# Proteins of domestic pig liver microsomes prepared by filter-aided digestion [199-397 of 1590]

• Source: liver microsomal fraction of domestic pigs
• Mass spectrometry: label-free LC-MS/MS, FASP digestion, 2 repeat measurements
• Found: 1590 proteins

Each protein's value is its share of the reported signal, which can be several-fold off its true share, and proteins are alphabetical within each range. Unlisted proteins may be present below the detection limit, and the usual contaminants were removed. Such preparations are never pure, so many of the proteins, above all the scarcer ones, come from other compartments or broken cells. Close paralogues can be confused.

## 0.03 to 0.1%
Ig-like domain-containing protein (A0A286ZJL9); Ig-like domain-containing protein (A0A287AE24); Uncharacterized protein (A0A287B3U6); Ig-like domain-containing protein (A0A287B9X9); Acyl-CoA dehydrogenase family member 11 (ACAD11) [F1SNT1]; Short-chain specific acyl-CoA dehydrogenase, mitochondrial (ACADS) [P79273]; Aconitase 1 (ACO1) [I3LJW4]; Acyl-coenzyme A oxidase (ACOX2) [F1SGH9]; Long-chain-fatty-acid--CoA ligase 5 (ACSL5) [A0A287BFF2]; Alpha-actinin-1 (ACTN1) [I3LLY3]; Actinin alpha 4 (ACTN4) [A0A287A4Q7]; Actin-related protein 3 (ACTR3) [F2Z5D2]; Aminoacylase-1 (ACY1) [P37111]; S-(hydroxymethyl)glutathione dehydrogenase (ADH5) [A0A287AZV4]; Adenosylhomocysteinase (AHCY) [Q710C4]; Apoptosis-inducing factor 1, mitochondrial (AIFM1) [F1RTH3]; Adenylate kinase 2, mitochondrial (AK2) [A0A287AH85]; Aldo-keto reductase family 1 member C1 (akr) [Q2TJA5]; Aldo-keto reductase family 1 member D1 (AKR1D1) [F1SNJ5]; Aldehyde dehydrogenase 1 family member B1 (ALDH1B1) [F1ST54]; Aldehyde dehydrogenase (ALDH3A2) [A0A287B9G0]; Succinate-semialdehyde dehydrogenase, mitochondrial (ALDH5A1) [F1RUE3]; Aldehyde dehydrogenase 6 family member A1 (ALDH6A1) [F1S3H1]; Aminopeptidase N (ANPEP) [P15145]; Annexin (ANXA11) [F1S2E2]; Annexin A2 (ANXA2) [P19620].
Annexin A4 (ANXA4) [P08132]; AP complex subunit beta (AP1B1) [A0A287B5G9]; AP-2 complex subunit alpha (AP2A1) [I3LK24]; AP-2 complex subunit alpha (AP2A2) [F1RZ02]; AP complex subunit beta (AP2B1) [A0A287AZ79]; AP-2 complex subunit mu (AP2M1) [A0A286ZPR1]; Actin-related protein 2/3 complex subunit 3 (ARPC3) [B5APU8]; Asialoglycoprotein receptor 1 (ASGR1) [I3LLB6]; Uncharacterized protein (ASL) [F1RJH8]; Atlastin GTPase 3 (ATL3) [F1RPY1]; Sodium/potassium-transporting ATPase subunit alpha-1 (ATP1A1) [P05024]; ATP synthase F1 subunit gamma (ATP5F1C) [A0A287AHM1]; ATP synthase peripheral stalk subunit OSCP, mitochondrial (ATP5PO) [Q2EN81]; Complement C3 (C3) [P01025]; Carbonic anhydrase 3 (CA3) [Q5S1S4]; Calnexin precursor (CANX) [F1S441]; ATP-dependent (S)-NAD(P)H-hydrate dehydratase (CARKD) [I3LS60]; Cystathionine beta-synthase (CBS) [A0A287AQV4]; T-complex protein 1 subunit epsilon (CCT5) [I3LR32]; Cofilin-1 (CFL1) [P10668]; Clustered mitochondria protein homolog (CLUH) [F1RHG1]; Collagen type VI alpha 2 chain (COL6A2) [I3LQ84]; Coatomer subunit alpha (COPA) [F1RJX8]; Coatomer subunit beta (COPB2) [A0A286ZPT0]; Carnitine O-acetyltransferase (CRAT) [F1RR45]; Quinone oxidoreductase (CRYZ) [Q0MVN8].
Exportin-2 (CSE1L) [I3L918]; Cystathionine gamma-lyase (CTH) [Q19QT7]; Cathepsin D (CTSD) [P00795]; NADH-cytochrome b5 reductase 3 (CYB5R3) [P83686]; Cytochrome P450 (CYP1A2) [F1SJ26]; Cytochrome P450 2C33 (CYP2C33) [F1S8V6]; Cytochrome P450 2C42 (CYP2C42) [P79402]; Taurochenodeoxycholic 6 alpha-hydroxylase (CYP4A21/CYP4A25) [Q9GJX5]; DEAD-box helicase 17 (DDX17) [F1SKQ0]; Dehydrogenase/reductase SDR family member 4 (DHRS4) [Q8WNV7]; DExH-box helicase 9 (DHX9) [F1S666]; Dihydrolipoyl dehydrogenase, mitochondrial (DLD) [P09623]; Aspartyl aminopeptidase (DNPEP) [F1SR76]; Dihydropyrimidinase (DPYS) [F1S1E7]; Dynein cytoplasmic 1 heavy chain 1 (DYNC1H1) [A0A287B9W3]; 3-hydroxyisobutyryl-CoA hydrolase, mitochondrial (ECHDC2) [A0A287BEW5]; Enoyl-CoA delta isomerase 1, mitochondrial (ECI1) [A0A286ZLK7]; Elongation factor 1-beta (EEF1B) [P29412]; Eukaryotic translation initiation factor 3 subunit B (EIF3B) [M3TYC1]; Eukaryotic translation initiation factor 5A (EIF5A) [A0A287B356]; Bifunctional epoxide hydrolase 2 (EPHX2) [Q6Q2C2]; Endoplasmic reticulum resident protein 29 (ERP29) [F1RJM2]; Ezrin (EZR) [F1SB42]; Fumarylacetoacetate hydrolase (FAH) [F1RIF3]; Phenylalanyl-tRNA synthetase alpha subunit (FARSA) [F1SD97]; Uncharacterized protein (FARSB) [I3LUM8].
Fibrillin-1 (FBN1) [Q9TV36]; Fibrinogen alpha chain (FGA) [F1RX36]; Fibronectin 1 (FN1) [F1SS24]; Neutral alpha-glucosidase AB (GANAB) [P79403]; Glutaryl-CoA dehydrogenase, mitochondrial (GCDH) [P81140]; Glucokinase regulator (GCKR) [I3L883]; Rab GDP dissociation inhibitor beta (GDI2) [Q6Q7J2]; Aspartate aminotransferase, cytoplasmic (GOT1) [P00503]; Aspartate aminotransferase, mitochondrial (GOT2) [P00506]; Glucose-6-phosphate isomerase (GPI) [P08059]; Gelsolin (GSN) [P20305]; Glutathione S-transferase kappa (GSTK1) [F1SRV4]; Glutathione S-transferase omega-1 (GSTO1) [Q9N1F5]; Hydroxyacyl-coenzyme A dehydrogenase, mitochondrial (HADH) [P00348]; Uncharacterized protein (HADHB) [F1SDN2]; Histone H2B (HIST1H2BN) [F2Z584]; Heterogeneous nuclear ribonucleoprotein A1 (HNRNPA1) [Q06A94]; Uncharacterized protein (HNRNPA3) [F2Z5B4]; Heterogeneous nuclear ribonucleoprotein D (HNRNPD) [A0A286ZIN0]; Heterogeneous nuclear ribonucleoprotein U (HNRNPU) [F1S8L9]; Hypoxanthine-guanine phosphoribosyltransferase (HPRT1) [Q45FY6]; Hydroxysteroid dehydrogenase-like protein 2 (HSDL2) [K7GNL4]; Heat shock 70 kDa protein 1B (HSPA1B/HSPA1A) [Q6S4N2]; Isocitrate dehydrogenase (IDH1) [I3LDC7]; Interferon-induced protein 44 (IFI44) [F1S9T2]; Keratin 18 (KRT18) [F1SGG1].
Galectin 3 binding protein (LGALS3BP) [A0A287A604]; Legumain (LGMN) [F1SD69]; Lectin, mannose binding 1 (LMAN1) [F1SMS8]; MHC class I antigen 2 precursor (LOC100513601) [F1S1N1]; UDP-glucuronosyltransferase (LOC100515741) [I3LUV4]; Glycine N-acyltransferase-like protein (LOC100518644) [A0A287BJN5]; Collagen alpha-1(VI) chain (LOC100623720) [I3LS72]; Bile acid-CoA:amino acid N-acyltransferase (LOC110255172) [A0A287B8D4]; Carbonyl reductase (LOC110256481) [A0A287BL83]; Histone H2A (LOC110261668) [A0A287B0L6]; Histone H2B (LOC110261669) [F2Z584]; Lactotransferrin (LTF) [P14632]; Cytochrome c oxidase subunit 2 (MT-CO2) [P50667]; Major vault protein (MVP) [I3LQ79]; Myosin heavy chain 9 (MYH9) [F1SKJ1]; NAD kinase 2, mitochondrial (NADK2) [A0A287BBX3]; Nicotinamide nucleotide transhydrogenase (NNT) [F1SMG3]; Nucleophosmin 1 (NPM1) [I3LUP6]; Sterol-4-alpha-carboxylate 3-dehydrogenase, decarboxylating (NSDHL) [F1S2D0]; 2-5-oligoadenylate synthase 2 (OAS2) [A0A286ZK05]; Ig lambda chain C region (P01846); Phenylalanine hydroxylase (PAH) [F1SRJ8]; Peroxisomal trans-2-enoyl-CoA reductase (PECR) [I3L8Q5]; Profilin (PFN1) [F1RFY1]; Phosphoglycerate kinase 1 (PGK1) [Q7SIB7]; Phosphoglucomutase-1 (PGM1) [F1S814].
Membrane-associated progesterone receptor component 1 (PGRMC1) [Q95250]; D-3-phosphoglycerate dehydrogenase (PHGDH) [A5GFY8]; Pyruvate kinase (PKLR) [A0A286ZYV7]; Pyruvate kinase (PKM) [A0A286ZI36]; Non-specific lipid-transfer protein (PODN) [F1S762]; Paraoxonase 3 (PON3) [F6KQD9]; NADPH--cytochrome P450 reductase (POR) [P04175]; Peptidyl-prolyl cis-trans isomerase A (PPIA) [P62936]; Peptidyl-prolyl cis-trans isomerase (PPIB) [A0A286ZW70]; Proline and arginine rich end leucine rich repeat protein (PRELP) [F1S6B4]; Ribose-phosphate pyrophosphokinase 2 (PRPS2) [K7GL74]; Sodium/glucose cotransporter 5 (PRPSAP2) [F1SB18]; Proteasome subunit alpha type (PSMA1) [F2Z5L7]; Proteasome subunit alpha type (PSMA2) [I3LAB6]; Proteasome subunit alpha type (PSMA6) [F2Z5N0]; Proteasome subunit beta type (PSMB3) [A0A286ZN52]; Proteasome subunit beta type-4 (PSMB4) [Q29384]; Proteasome subunit beta type-8 (PSMB8) [Q29576]; Proteasome 26S subunit, ATPase 4 (PSMC4) [A0A287B4P8]; 26S proteasome regulatory subunit 8 (PSMC5) [P62197]; 26S proteasome non-ATPase regulatory subunit 1 (PSMD1) [F1SMW9]; Proteasome 26S subunit, non-ATPase 11 (PSMD11) [F1RKW8]; Prostaglandin reductase 1 (PTGR1) [Q29073]; Uncharacterized protein (PZP) [A0A287AG58]; Ras-related protein Rab-1A (RAB1A) [Q52NJ2]; Ras-related protein Rab-1B (RAB1B) [Q06AU7].
Retinol-binding protein 4 (RBP4) [P27485]; Reactive intermediate imine deaminase A homolog (RIDA) [A0A286ZNH3]; 60S ribosomal protein L10 (RPL10) [A0A287AEG8]; Large ribosomal subunit protein eL15 (RPL15) [P79324]; 60S ribosomal protein L17 (RPL17-C18orf32) [A0A287B386]; Large ribosomal subunit protein eL27 (RPL27) [A1XQU5]; 60S ribosomal protein L5 (RPL5) [A0A287ASD0]; Large ribosomal subunit protein eL8 (RPL7A) [Q29375]; Ribosomal protein L8 (RPL8) [F2Z567]; Dolichyl-diphosphooligosaccharide--protein glycosyltransferase subunit 2 (RPN2) [Q9GL01]; Ribosomal protein S10 (RPS10) [F1RZ28]; Small ribosomal subunit protein uS19 (RPS15) [P62844]; Uncharacterized protein (RPS25) [F2Z5G8]; Small ribosomal subunit protein eS26 (RPS26) [P49171]; Reticulon (RTN4) [Q6IM70]; Sarcosine dehydrogenase, mitochondrial (SARDH) [A0A287BL22]; Succinate dehydrogenase [ubiquinone] flavoprotein subunit, mitochondrial (SDHA) [Q0QF01]; SEC14-like protein 2 (SEC14L2) [I3LA28]; SEC14 like lipid binding 3 (SEC14L3) [A0A286ZQ63]; Selenium binding protein 1 (SELENBP1) [A0A286ZRR3]; Serine hydroxymethyltransferase (SHMT2) [A0A287BKR2]; Solute carrier family 25 member 13 (SLC25A13) [A0A286ZKD4]; Solute carrier family 27 (Fatty acid transporter) member 2 (SLC27A2) [F1SQH7]; Solute carrier family 2, facilitated glucose transporter member 2 (SLC2A2) [O62786]; Staphylococcal nuclease and tudor domain containing 1 (SND1) [F1SML4]; Sjogren syndrome antigen B (SSB) [F1S1V1].
Signal transducer and activator of transcription 1 (STAT1) [Q764M5]; Serotransferrin (TF) [P09571]; Transketolase (tkt) [A8U4R4]; Talin 1 (TLN1) [A0A287BAK1]; Transmembrane p24 trafficking protein 10 (TMED10) [A0A286ZV95]; 2-oxoisovalerate dehydrogenase subunit alpha (TMEM91) [I3LNR4]; Triosephosphate isomerase (TPI1) [Q29371]; UDP-glucuronosyltransferase (UGT1A6) [A0A287B177]; UDP-glucuronosyltransferase (UGT2B31) [F1RUR0]; Ubiquinol-cytochrome c reductase core protein 1 (UQCRC1) [F1SKM0]; Urocanate hydratase (UROC1) [A0A287BPN5]; Non-selective voltage-gated ion channel VDAC1 (VDAC1) [Q9MZ16]; Vimentin (VIM) [P02543]; Xanthine dehydrogenase/oxidase (XDH) [F1S3Y7]; Tyrosine 3-monooxygenase/tryptophan 5-monooxygenase activation protein beta (YWHAB) [F1SDR7]; Tyrosine 3-monooxygenase/tryptophan 5-monooxygenase activation protein eta (YWHAH) [F2Z4Y1]; 14-3-3 protein zeta/delta (YWHAZ) [F2Z558].